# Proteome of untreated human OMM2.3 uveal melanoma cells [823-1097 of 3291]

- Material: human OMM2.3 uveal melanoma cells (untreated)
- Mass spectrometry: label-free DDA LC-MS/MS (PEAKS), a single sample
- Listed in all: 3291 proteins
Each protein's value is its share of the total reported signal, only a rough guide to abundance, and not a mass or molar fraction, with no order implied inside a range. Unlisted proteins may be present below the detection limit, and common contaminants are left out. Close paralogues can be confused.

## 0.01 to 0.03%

| gene name | protein id |
| --- | --- |
| ABHD10 | Q9NUJ1 |
| ACOT9 | Q9Y305 |
| ACSL4 | O60488 |
| ACTL6A | O96019 |
| ADH5 | P11766 |
| AHCTF1 | Q8WYP5 |
| AHSA1 | O95433 |
| AIMP1 | Q12904 |
| AKAP8 | O43823 |
| ALDH7A1 | A0A1B0GTG2 |
| ALDH9A1 | P49189 |
| ALG5 | Q9Y673 |
| ANP32A | H0YN26 |
| ARF4 | P18085 |
| ARID1A | O14497 |
| ARMCX3 | Q9UH62 |
| ATL2 | Q8NHH9 |
| ATP5IF1 | Q9UII2 |
| ATP5PF | P18859 |
| ATP6AP1 | Q15904 |
| ATP6V0C | P27449 |
| ATP6V1C1 | P21283 |
| ATP6V1E1 | P36543 |
| ATXN2L | Q8WWM7 |
| B2M | H0YLF3 |
| B4DLN1 | B4DLN1 |
| BAG6 | P46379 |
| BMS1 | Q14692 |
| BYSL | Q13895 |
| CACYBP | Q9HB71 |
| CAPRIN1 | Q14444 |
| CBX5 | P45973 |
| CCDC124 | Q96CT7 |
| CCDC86 | Q9H6F5 |
| CDK2 | P24941 |
| CERS2 | Q96G23 |
| CHERP | Q8IWX8 |
| CHTOP | X6R700 |
| CIRBP | Q14011 |
| CISD2 | Q8N5K1 |
| CLCC1 | Q96S66 |
| CLCN7 | P51798 |
| CLTA | P09496 |
| CLTB | P09497 |
| COPB2 | P35606 |
| CORO1B | Q9BR76 |
| CORO1C | Q9ULV4 |
| CPNE3 | O75131 |
| CPT2 | P23786 |
| CRTAP | C9JP16 |
| CSNK1A1 | P48729 |
| CSNK2A1 | A0A2R8Y5A0 |
| CSNK2B | P67870 |
| CSTB | P04080 |
| CSTF1 | Q05048 |
| CSTF2 | P33240 |
| CSTF3 | Q12996 |
| CTNNB1 | A0A2R8Y804 |
| CYB5A | P00167 |
| CYB5B | O43169 |
| DAP3 | P51398 |
| DDB2 | Q92466 |
| DDX3X | A0A2R8YFR4 |
| DDX47 | Q9H0S4 |
| DDX54 | Q8TDD1 |
| DDX56 | Q9NY93 |
| DHCR7 | Q9UBM7 |
| DNAJA3 | Q96EY1 |
| DNAJB1 | P25685 |
| DNAJC8 | O75937 |
| DNTTIP2 | Q5QJE6 |
| E9PNW4 | E9PNW4 |
| EBP | C9J719 |
| EEF1B2 | P24534 |
| EHD4 | Q9H223 |
| EIF3D | O15371 |
| EIF3F | O00303 |
| EIF3G | O75821 |
| EIF3H | A0A087WZK9 |
| EIF4H | Q15056 |
| ELOC | E5RHG8 |
| ENTPD1 | P49961 |
| ERLIN2 | E5RHW4 |
| ESF1 | Q9H501 |
| ETF1 | B7Z7P8 |
| EZR | P15311 |
| F8W031 | F8W031 |
| FAM210B | Q96KR6 |
| FARSB | Q9NSD9 |
| FASTKD5 | Q7L8L6 |
| FKBP1A | P62942 |
| FKBP9 | O95302 |
| GALNT2 | Q10471 |
| GART | P22102 |
| GLUD1 | P00367 |
| GNAI2 | P04899 |
| GNS | H7C3P4 |
| GSPT1 | P15170 |
| H1-10 | Q92522 |
| HDAC1 | Q13547 |
| HDGFL2 | Q7Z4V5 |
| HEXA | H3BS10 |
| HEXIM1 | O94992 |
| HIBCH | Q6NVY1 |
| HK2 | P52789 |
| HMOX2 | P30519 |
| HNRNPH2 | P55795 |
| IKBIP | Q70UQ0 |
| IL1RAP | Q9NPH3 |
| IRF2BP2 | Q7Z5L9 |
| KDM1A | O60341 |
| KHDRBS3 | O75525 |
| KRR1 | Q13601 |
| LARP7 | Q4G0J3 |
| LASP1 | Q14847 |
| LNPK | Q9C0E8 |
| LUC7L3 | O95232 |
| M6PR | P20645 |
| MAGT1 | Q9H0U3 |
| MAT2A | P31153 |
| MMUT | P22033 |
| MRPL43 | B1AL05 |
| MRPS23 | Q9Y3D9 |
| MRPS7 | Q9Y2R9 |
| MTCH1 | Q9NZJ7 |
| MYL12A | P19105 |
| NAA15 | A0A0B4J1W3 |
| NAGA | P17050 |
| NAP1L4 | Q99733 |
| NCBP1 | Q09161 |
| NDUFA6 | A0A0C4DGS0 |
| NDUFA9 | Q16795 |
| NDUFS3 | O75489 |
| NDUFS7 | F5H5N1 |
| NFS1 | Q9Y697 |
| NME1 | P15531 |
| NOC2L | Q9Y3T9 |
| NOL11 | Q9H8H0 |
| NOL6 | A0A0A0MRW6 |
| NOP14 | P78316 |
| NUCB1 | Q02818 |
| NUP214 | P35658 |
| NUP54 | Q7Z3B4 |
| OXA1L | Q15070 |
| P3H1 | Q32P28 |
| PAFAH1B1 | P43034 |
| PAK1IP1 | Q9NWT1 |
| PARN | O95453 |
| PBRM1 | Q86U86 |
| PCYOX1 | Q9UHG3 |
| PDCD6IP | Q8WUM4 |
| PDLIM1 | O00151 |
| PFKM | P08237 |
| PGAM5 | Q96HS1 |
| PHF5A | Q7RTV0 |
| PLS3 | P13797 |
| POFUT1 | Q9H488 |
| POLR1A | O95602 |
| POLR1F | Q3B726 |
| POLR2A | P24928 |
| POLR2B | C9J2Y9 |
| POLR2E | A0A087WWX0 |
| PPAN | Q9NQ55 |
| PPP1CA | P62136 |
| PPT1 | A0A2C9F2P4 |
| PQBP1 | O60828 |
| PRPF3 | O43395 |
| PRPF31 | Q8WWY3 |
| PRPF4 | O43172 |
| PSMB2 | P49721 |
| PSMB3 | A0A087WUL2 |
| PSMD6 | Q15008 |
| PSMD7 | P51665 |
| PSME1 | Q06323 |
| PTGES3 | A0A087WYT3 |
| PWP2 | Q15269 |
| PYCR2 | Q96C36 |
| RAB1B | Q9H0U4 |
| RAB32 | Q13637 |
| RAD21 | O60216 |
| RAD23B | P54727 |
| RAE1 | P78406 |
| RAVER1 | A0A087WZ13 |
| RBM10 | P98175 |
| RCC2 | Q9P258 |
| RCN2 | Q14257 |
| RDH11 | Q8TC12 |
| REEP5 | Q00765 |
| RER1 | O15258 |
| RFC1 | P35251 |
| RFC2 | P35250 |
| RFC3 | P40938 |
| RFC5 | P40937 |
| RO60 | P10155 |
| RPL10 | X1WI28 |
| RPL7L1 | Q6DKI1 |
| RPS10 | P46783 |
| RPS17 | P08708 |
| RPS28 | P62857 |
| RRP1 | P56182 |
| RTN3 | O95197 |
| S100A10 | P60903 |
| SAMHD1 | Q9Y3Z3 |
| SARS1 | P49591 |
| SCARB2 | A0A1W2PPX5 |
| SCD | O00767 |
| SDF2L1 | Q9HCN8 |
| SEC22B | O75396 |
| SEC63 | Q9UGP8 |
| SEL1L | Q9UBV2 |
| SF3A2 | Q15428 |
| SLC1A4 | P43007 |
| SLC25A12 | O75746 |
| SLC25A4 | P12235 |
| SLC7A5 | Q01650 |
| SLTM | Q9NWH9 |
| SMC2 | O95347 |
| SMS | P52788 |
| SMU1 | Q2TAY7 |
| SNCA | E7EPV7 |
| SNRPB2 | P08579 |
| SNW1 | Q13573 |
| SON | P18583 |
| SORD | Q00796 |
| SORT1 | Q99523 |
| SPCS1 | Q9Y6A9 |
| SRP14 | P37108 |
| SRP9 | P49458 |
| SRPRA | P08240 |
| SRPRB | Q9Y5M8 |
| SRRM1 | Q8IYB3 |
| SRSF11 | Q5T760 |
| STRAP | Q9Y3F4 |
| STUB1 | Q9UNE7 |
| SUB1 | P53999 |
| SUMF2 | Q8NBJ7 |
| SUMO2 | P61956 |
| SUPT5H | O00267 |
| SYPL1 | Q16563 |
| TBL2 | E9PF19 |
| TBL3 | Q12788 |
| TBRG4 | Q969Z0 |
| TCEA1 | P23193 |
| TEX264 | Q9Y6I9 |
| TFAM | Q00059 |
| THEM6 | Q8WUY1 |
| TM9SF2 | Q99805 |
| TM9SF4 | A0A0C4DFM1 |
| TMED2 | E7EQ72 |
| TMED7 | Q9Y3B3 |
| TMED9 | Q9BVK6 |
| TMEM109 | Q9BVC6 |
| TMEM205 | K7ELQ9 |
| TMX3 | Q96JJ7 |
| TRA2A | Q13595 |
| TRABD | Q9H4I3 |
| TRPV2 | Q9Y5S1 |
| TUBB4B | P68371 |
| TXN | P10599 |
| TXNL1 | O43396 |
| UBAP2L | Q14157 |
| UPF1 | Q92900 |
| USP39 | Q53GS9 |
| UTP14A | Q9BVJ6 |
| UTP18 | Q9Y5J1 |
| UTP20 | O75691 |
| VMP1 | Q96GC9 |
| WDHD1 | O75717 |
| WDR18 | U3KQC1 |
| WDR3 | Q9UNX4 |
| YLPM1 | P49750 |
| YWHAQ | P27348 |
| ZC3H11A | O75152 |
| ZNF207 | O43670 |
| ZNF638 | Q14966 |